## Rattus norvegicus Cabyr – Calcium-binding tyrosine phosphorylation-regulated protein

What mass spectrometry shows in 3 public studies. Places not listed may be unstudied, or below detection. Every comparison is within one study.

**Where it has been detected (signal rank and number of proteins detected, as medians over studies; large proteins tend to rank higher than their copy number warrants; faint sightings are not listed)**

- testis: rank 630 of 4400 (2 studies, 500 to 770)
- spermatids: rank 780 of 4200 (1 study)
- spermatocytes: rank 1100 of 4300 (1 study)

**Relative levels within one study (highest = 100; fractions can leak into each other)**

- testis 100

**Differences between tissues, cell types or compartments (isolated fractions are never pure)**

- testis vs kidney, in Rattus norvegicus: quantified only in testis (n=4)